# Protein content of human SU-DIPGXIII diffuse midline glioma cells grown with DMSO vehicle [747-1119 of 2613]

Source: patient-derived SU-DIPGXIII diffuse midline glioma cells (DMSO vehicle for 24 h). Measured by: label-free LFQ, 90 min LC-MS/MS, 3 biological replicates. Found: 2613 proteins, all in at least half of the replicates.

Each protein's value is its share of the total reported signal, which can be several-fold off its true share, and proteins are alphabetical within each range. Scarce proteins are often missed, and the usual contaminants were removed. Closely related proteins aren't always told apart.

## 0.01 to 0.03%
AARSD1 [Q9BTE6]; ABHD10 [Q9NUJ1]; ABI2 [Q9NYB9]; ACADM [P11310]; ACSS1 [Q9NUB1]; ACTN1 [P12814]; ACTN4 [O43707]; ACTR2 [P61160]; ADAR [P55265]; ADI1 [Q9BV57]; ADSL [P30566]; AFDN [P55196]; AIP [O00170]; AK1 [P00568]; ALDH16A1 [Q8IZ83]; ALDH2 [P05091]; ANXA7 [P20073]; AP1M1 [Q9BXS5]; AP2A1 [O95782]; API5 [Q9BZZ5].
APOO [Q9BUR5]; ARCN1 [P48444]; ARHGEF2 [Q92974]; ARMC6 [Q6NXE6]; ARMT1 [Q9H993]; ARPC1B [O15143]; ARPC4 [P59998]; ATAD3A [Q9NVI7]; ATP1B3 [P54709]; ATP5F1C [P36542]; ATP6V1B2 [P21281]; ATXN10 [Q9UBB4]; BAG3 [O95817]; BCAT1 [P54687]; BCCIP [Q9P287]; BDH2 [Q9BUT1]; BSG [P35613]; BYSL [Q13895]; C12orf57 [Q99622]; CAP2 [P40123].
CAPN2 [P17655]; CAPNS1 [P04632]; CAPRIN1 [Q14444]; CAPZA2 [P47755]; CBFB [Q13951]; CBS [P35520]; CBX3 [Q13185]; CCAR1 [Q8IX12]; CCDC47 [Q96A33]; CD99 [P14209]; CDK6 [Q00534]; CDV3 [Q9UKY7]; CEP250 [Q9BV73]; CERS2 [Q96G23]; CFDP1 [Q9UEE9]; CFL2 [Q9Y281]; CGNL1 [Q0VF96]; CHD4 [Q14839]; CLINT1 [Q14677]; CLNS1A [P54105].
CLTA [P09496]; CNP [P09543]; CNPY2 [Q9Y2B0]; CNPY3 [Q9BT09]; COLGALT2 [Q8IYK4]; COMT [P21964]; COPB1 [P53618]; COPB2 [P35606]; COPE [O14579]; COPS2 [P61201]; COPS6 [Q7L5N1]; COPS7A [Q9UBW8]; COPS8 [Q99627]; COX6B1 [P14854]; CPNE1 [Q99829]; CPSF7 [Q8N684]; CRABP1 [P29762]; CRYZ [Q08257]; CTNND1 [O60716]; CTPS2 [Q9NRF8].
CTSC [P53634]; CYB5B [O43169]; CYFIP1 [Q7L576]; DCAF7 [P61962]; DDB1 [Q16531]; DDX1 [Q92499]; DDX21 [Q9NR30]; DDX46 [Q7L014]; DNAJC7 [Q99615]; DNM2 [P50570]; DNMT1 [P26358]; DRG1 [Q9Y295]; DYNC1I2 [Q13409]; DYNC1LI1 [Q9Y6G9]; DYNLRB1/DYNLRB2 [Q9NP97]; ECI2 [O75521]; EDC4 [Q6P2E9]; EEF1E1 [O43324]; EHD1 [Q9H4M9]; EIF1AX/EIF1AY [P47813].
EIF2S2 [P20042]; EIF3B [P55884]; EIF3E [P60228]; EIF3F [O00303]; EIF3J [O75822]; EIF4A2 [Q14240]; EIF4A3 [P38919]; EIF4G2 [P78344]; EIF5 [P55010]; ELAC2 [Q9BQ52]; ENO2 [P09104]; ETFA [P13804]; EXOSC6 [Q5RKV6]; EXOSC7 [Q15024]; FAM50A [Q14320]; FBL [P22087]; FHL1 [Q13642]; FXR1 [P51114]; GALNT2 [Q10471]; GARS1 [P41250].
GEMIN5 [Q8TEQ6]; GET3 [O43681]; GFM1 [Q96RP9]; GLDC [P23378]; GLOD4 [Q9HC38]; GLRX3 [O76003]; GLUL [P15104]; GMFB [P60983]; GNAI2 [P04899]; GNAI3 [P08754]; GNAS [Q5JWF2]; GNG12 [Q9UBI6]; GPS1 [Q13098]; GPX1 [P07203]; GSTA4 [O15217]; H1-10 [Q92522]; H1-4 [P10412]; H2AC6/H2AC25/H2AC4 [Q93077]; H3C1/H3-4 [P68431]; HADHA [P40939].
HADHB [P55084]; HAGH [Q16775]; HARS1 [P12081]; HAT1 [O14929]; HDAC2 [Q92769]; HDGFL2 [Q7Z4V5]; HEXB [P07686]; HIP1 [O00291]; HK1 [P19367]; HLA-A [P04439]; HMOX2 [P30519]; HNRNPH2 [P55795]; HNRNPR [O43390]; HNRNPUL1 [Q9BUJ2]; HP1BP3 [Q5SSJ5]; HPRT1 [P00492]; HUWE1 [Q7Z6Z7]; IDE [P14735]; IGF2R [P11717]; IMMT [Q16891].
IPO5 [O00410]; IQGAP1 [P46940]; IQGAP2 [Q13576]; ITGB1 [P05556]; KIF4A [O95239]; KPNA4 [O00629]; KPNA6/KPNA5 [O60684]; KTN1 [Q86UP2]; LAMTOR5 [O43504]; LAP3 [P28838]; LASP1 [Q14847]; LETM1 [O95202]; LLGL1 [Q15334]; LMAN1 [P49257]; LMNB2 [Q03252]; LPP [Q93052]; LRPAP1 [P30533]; LSM14A [Q8ND56]; LSM4 [Q9Y4Z0]; LUC7L3 [O95232].
LYRM7 [Q5U5X0]; MACROD1 [Q9BQ69]; MAGOH/MAGOHB [P61326]; MAPRE2 [Q15555]; MCCC2 [Q9HCC0]; MCMBP [Q9BTE3]; ME2 [P23368]; MEIS2 [O14770]; METAP1 [P53582]; METTL3 [Q86U44]; MGST3 [O14880]; MRPL37 [Q9BZE1]; MRPS7 [Q9Y2R9]; MSI2 [Q96DH6]; MT-CO2 [P00403]; MTA2 [O94776]; MTHFD1L [Q6UB35]; MTHFD2 [P13995]; MVD [P53602]; MYDGF [Q969H8].
MYEF2 [Q9P2K5]; NAA15 [Q9BXJ9]; NAE1 [Q13564]; NAMPT [P43490]; NAP1L4 [Q99733]; NCKAP1 [Q9Y2A7]; NDUFAF2 [Q8N183]; NDUFS1 [P28331]; NDUFS3 [O75489]; NIF3L1 [Q9GZT8]; NIPSNAP2 [O75323]; NLN [Q9BYT8]; NOP56 [O00567]; NPM3 [O75607]; NSDHL [Q15738]; NSF [P46459]; NSFL1C [Q9UNZ2]; NSUN2 [Q08J23]; NUCKS1 [Q9H1E3]; NUDT21 [O43809].
NUDT3 [O95989]; NUP153 [P49790]; NUP43 [Q8NFH3]; PDAP1 [Q13442]; PDCD6IP [Q8WUM4]; PDHB [P11177]; PDLIM5 [Q96HC4]; PDLIM7 [Q9NR12]; PDS5A [Q29RF7]; PDXK [O00764]; PEA15 [Q15121]; PFDN5 [Q99471]; PFKP [Q01813]; PGM1 [P36871]; PGM3 [O95394]; PIN1 [Q13526]; PIN4 [Q9Y237]; PIR [O00625]; PITPNB [P48739]; PLEC [Q15149].
PLS3 [P13797]; PON2 [Q15165]; POR [P16435]; PPM1G [O15355]; PPME1 [Q9Y570]; PPP2R2A [P63151]; PPP2R5D [Q14738]; PPP5C [P53041]; PPT1 [P50897]; PREP [P48147]; PRKACB [P22694]; PRKAR2A [P13861]; PRKCI [P41743]; PRKRA [O75569]; PRPF3 [O43395]; PRPS1 [P60891]; PRPSAP2 [O60256]; PRRC2A [P48634]; PRRC2C [Q9Y520]; PSAT1 [Q9Y617].
PSMC3 [P17980]; PSMD12 [O00232]; PSMD13 [Q9UNM6]; PSMD14 [O00487]; PSME3 [P61289]; PYGB [P11216]; QTRT2 [Q9H974]; RAB11B/RAB11A [Q15907]; RAB2A [P61019]; RAB3GAP1 [Q15042]; RAB9A [P51151]; RAP1GDS1 [P52306]; RBM12 [Q9NTZ6]; RBM25 [P49756]; RBMX [P38159]; RCC1 [P18754]; RCN2 [Q14257]; REEP5 [Q00765]; RNF126 [Q9BV68]; RPL28 [P46779].
RPL36 [Q9Y3U8]; RPL36A [P83881]; RPL37A [P61513]; RRM1 [P23921]; RRP1B [Q14684]; RSU1 [Q15404]; RTRAF [Q9Y224]; RUVBL2 [Q9Y230]; SAE1 [Q9UBE0]; SART3 [Q15020]; SCAMP3 [O14828]; SCARB2 [Q14108]; SCO1 [O75880]; SCP2 [P22307]; SEC13 [P55735]; SEC31A [O94979]; SEC61A1 [P61619]; SEPHS1 [P49903]; SF1 [Q15637]; SF3A2 [Q15428].
SF3A3 [Q12874]; SFXN1 [Q9H9B4]; SH3BGRL3 [Q9H299]; SKP1 [P63208]; SLC16A1 [P53985]; SMAP [O00193]; SMARCE1 [Q969G3]; SMC3 [Q9UQE7]; SMC4 [Q9NTJ3]; SNRNP200 [O75643]; SNRNP40 [Q96DI7]; SNRPA [P09012]; SNRPA1 [P09661]; SNRPD2 [P62316]; SNRPD3 [P62318]; SNRPN/SNRPB [P63162]; SNU13 [P55769]; SNX2 [O60749]; SNX6 [Q9UNH7]; SRM [P19623].
SRP68 [Q9UHB9]; SRP72 [O76094]; SRPK1 [Q96SB4]; SRRT [Q9BXP5]; SRSF5 [Q13243]; STOML2 [Q9UJZ1]; STT3B [Q8TCJ2]; STUB1 [Q9UNE7]; SUCLG1 [P53597]; SUCLG2 [Q96I99]; SUMO1 [P63165]; SYNE2 [Q8WXH0]; TAPBP [O15533]; TARS1 [P26639]; TBCB [Q99426]; TBCD [Q9BTW9]; TCEA1 [P23193]; TECR [Q9NZ01]; TELO2 [Q9Y4R8]; TFAM [Q00059].
THRAP3 [Q9Y2W1]; TIMM44 [O43615]; TMED9 [Q9BVK6]; TOMM34 [Q15785]; TPD52 [P55327]; TPI1 [P60174]; TRIM25 [Q14258]; TRMT112 [Q9UI30]; TSN [Q15631]; TUBA1C [Q9BQE3]; TUBB6 [Q9BUF5]; TWF2 [Q6IBS0]; TXLNA [P40222]; TXNDC17 [Q9BRA2]; TXNDC9 [O14530]; UBE2D2 [P62837]; UBE2O [Q9C0C9]; UBE2V1 [Q13404]; UBXN1 [Q04323]; UCK2 [Q9BZX2].
UFC1 [Q9Y3C8]; UGDH [O60701]; UMPS [P11172]; UROD [P06132]; USP10 [Q14694]; UTRN [P46939]; VAPA [Q9P0L0]; WDR77 [Q9BQA1]; XPNPEP1 [Q9NQW7]; XPO1 [O14980]; XPO5 [Q9HAV4]; YTHDF2 [Q9Y5A9]; ZC3HAV1L [Q96H79].